Title: ARID3A (AT-rich interactive domain-containing protein 3), Gallus gallus

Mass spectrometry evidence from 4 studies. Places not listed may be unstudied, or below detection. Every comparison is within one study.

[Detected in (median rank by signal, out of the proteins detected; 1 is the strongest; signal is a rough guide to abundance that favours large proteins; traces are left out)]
- midbrain [rank 2500 of 5800 (1 study)]
- DT40 cells [rank 2400 of 5100 (2 studies, 2100 to 2700)]

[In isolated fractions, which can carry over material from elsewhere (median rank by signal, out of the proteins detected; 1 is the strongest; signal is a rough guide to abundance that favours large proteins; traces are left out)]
- DT40 cells, chromatin [rank 840 of 4200 (1 study)]

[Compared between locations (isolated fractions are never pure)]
- migrasomes (collagen) vs cell body [Gallus gallus embryo cells]: 3.4× lower (n=3)
- migrasomes (trypsin) vs cell body [Gallus gallus embryo cells]: 3.1× lower (n=2)